Whole-heart proteome of young saline-injected Sprague-Dawley rats (rows 1–274 of 4388)

Whole hearts came from male and female Sprague-Dawley rats that received two saline injections into the jugular vein, starting at four to five weeks of age. The hearts were collected one week after the last injection, frozen, pulverized and digested for label-free data-independent acquisition proteomics. These animals were the controls for a study of delayed doxorubicin cardiotoxicity.

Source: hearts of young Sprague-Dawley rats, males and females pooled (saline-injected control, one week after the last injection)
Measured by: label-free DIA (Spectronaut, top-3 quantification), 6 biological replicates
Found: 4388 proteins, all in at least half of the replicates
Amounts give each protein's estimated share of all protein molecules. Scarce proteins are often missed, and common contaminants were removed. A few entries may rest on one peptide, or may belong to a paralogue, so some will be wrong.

symbol,amount (%)
Hbb,9.5
Hba1,5.3
Q63011,3.8
Myl3,2.8
Actb,2.7
Myh7,2.3
Myh6,1.5
Alb,1.4
Myl2,1.3
Atp5f1a,1.2
H2afx,1.2
Tpm1,1.1
Hbb-bs,1.1
P11517,1.1
Ckmt2,1
Slc25a4,0.99
Atp5f1b,0.94
Gapdh,0.9
Tpm3,0.89
Myl4,0.88
Ldhb,0.82
Fabp3,0.81
Ckm,0.66
Mdh2,0.62
Myl6,0.52
Tnnt2,0.52
LOC102549061,0.5
Hbb-b1,0.48
Ldha,0.47
Mb,0.45
H2aj,0.45
Aco2,0.38
Mdh1,0.36
Cycs,0.35
Tnni3,0.35
Idh2,0.34
Slc25a3,0.34
A0A0G2JYY8,0.33
Mybpc3,0.32
Cryab,0.31
Slc25a5,0.31
Atp5po,0.31
Ckmt1,0.3
Cox5b,0.29
Tnnc1,0.29
Cycsl2,0.29
Kcnip3,0.27
Cox6b1,0.25
F1LU03,0.25
Cox5a,0.24
Des,0.24
Cs,0.23
Fabp4,0.23
Got2,0.22
Aldoa,0.22
Got1,0.21
Atp5f1c,0.21
Tacc2,0.21
Nppa,0.21
Atp5mf,0.2
Cox4i1,0.2
Hadhb,0.2
Hspe1,0.2
Acaa2,0.19
Prdx3,0.18
Pkm,0.18
Pdhb,0.18
Sucla2,0.18
Mt-co2,0.17
Actn2,0.17
Nme2,0.17
Tpi1,0.17
Fabp4,0.17
Eef1a1,0.17
Ndufv3,0.17
Etfb,0.17
Sdhb,0.16
AC110981.1,0.16
Uqcrc2,0.16
H2ac12,0.16
Uqcrc1,0.16
COX2,0.15
Ndufs1,0.15
Actn4,0.15
Dlat,0.15
Atp5f1d,0.15
Ndufa3,0.14
Aldh6a1,0.14
Myom2,0.14
Acadl,0.14
Pygm,0.14
Tf,0.13
Pgk1,0.13
Myl7,0.13
Dlst,0.13
Acot2,0.13
Acadm,0.13
Casq2,0.13
Hspa8,0.12
Idh3a,0.12
Prdx5,0.12
Decr1,0.12
Serpina1,0.12
Prdx2,0.12
Nnt,0.12
Hadha,0.12
Ndufv2,0.12
Hadh,0.12
Ldb3,0.11
Vcl,0.11
Pgam2,0.11
Q7TMZ9,0.11
Suclg1,0.11
Uqcrb,0.11
Hsd17b10,0.11
Fh,0.11
Ndufa8,0.11
Mug1,0.11
Hspd1,0.11
Acat1,0.1
Srl,0.1
Etfdh,0.1
Myoz2,0.1
Cyc1,0.1
Dld,0.1
Sdha,0.1
Ndufa4,0.099
Vim,0.099
Eef1a2,0.096
Prdx6,0.096
Etfa,0.095
Ywhah,0.094
Eno1,0.094
Eci1,0.094
Atp5pd,0.093
Atp2a2,0.092
Ndrg2,0.092
Prdx1,0.091
Ndufs8,0.091
Hnrnpa2b1,0.091
Cox7a2,0.091
Ak1,0.091
Uqcrfs1,0.09
Phb1,0.089
Anxa5,0.088
Echs1,0.088
Prdx1l1,0.088
Ckb,0.086
Csrp3,0.084
Anxa6,0.084
Tubb4b,0.083
Ndufs3,0.083
Oxct1,0.083
Acads,0.083
Ndufv1,0.082
Fhl2,0.081
Vdac1,0.08
Tuba1b,0.08
Acsl1,0.079
Tuba4a,0.079
Cox6c2,0.078
Ogdh,0.077
Sod1,0.077
Acadvl,0.076
Ndufa10,0.076
Hspa9,0.076
H1-4,0.076
Calm1,0.075
Sf3a1,0.075
Lgals1,0.074
Selenbp1,0.074
Phb2,0.074
Igg-2a,0.073
Tanc2,0.072
P3h2,0.071
Lum,0.071
Akr1b1,0.071
Ndufs5,0.071
Tmsb4x,0.07
Coq8a,0.07
Idh1,0.07
Apoe,0.068
Fetub,0.068
Ahnak,0.068
Hsp90ab1,0.068
Atp1a3,0.067
Uqcrq,0.067
Hba-a3,0.067
Ech1,0.066
Cpt2,0.066
P97851,0.066
Ywhaz,0.066
Myom1,0.065
Gstm2,0.065
Ivd,0.065
Ndufs4,0.065
H4c2,0.064
Ndufa13,0.064
Ndufb11,0.063
Cavin1,0.062
Ak2,0.062
Nipsnap2,0.062
A1m,0.062
Ttn,0.061
Atp5pb,0.061
Sod2,0.061
Ca1,0.061
Ndufb10,0.061
Gpx1,0.06
Katnal2,0.06
Uqcr11,0.06
Ndufb4,0.059
Atp5f1e,0.058
Cald1,0.058
Crip2,0.058
Mif,0.058
Ndufa2,0.057
P56571,0.057
Ndufa12,0.057
Trim72,0.056
Pebp1,0.056
Cd36,0.056
Gpi,0.055
Slc25a11,0.055
Ahsg,0.054
Acsf2,0.054
Fat4,0.054
Acss1,0.054
Pdlim5,0.054
Tufm,0.054
Eef2,0.053
Tpm2,0.053
Hsp90aa1,0.053
Vcp,0.053
Hspb6,0.052
Hspa4,0.052
Asb14,0.052
Atp5pf,0.051
Msn,0.051
A1i3,0.051
Ndufb8,0.051
Calm1,0.051
Ppia,0.05
Apoh,0.05
Ndufb9,0.05
Ndufa9,0.05
Vdac3,0.05
C3,0.05
Ca2,0.05
Pdhx,0.049
Srsf3,0.049
Txn,0.049
D3Z874,0.049
Prdx4,0.049
Eno3,0.049
Atp5mg,0.049
Aldh2,0.048
Lmna,0.048
Hnrnpk,0.048
Ndufc2,0.047
Hprt1,0.047
Ndufs7,0.047
Hspa1l,0.047
Cbr1,0.045
Dcn,0.045
Serpina3k,0.044
Hbb-b1,0.044
Ndufa5,0.044
Hpx,0.044
Hspb1,0.044
Fhl1,0.043
Cp,0.043
Pgam1,0.043
Nit2,0.043

Hemoglobin chains rank at the very top because the whole heart was taken with the blood it contained, and albumin and plasminogen also come from plasma. Beyond the globins, the most abundant proteins are sarcomeric myosins, light chains, tropomyosin and troponins, along with mitochondrial ATP synthase, creatine kinase, the ADP/ATP translocase and heart fatty acid-binding protein. This mix is typical of a muscle that runs mainly on oxidative metabolism. Males and females are pooled here.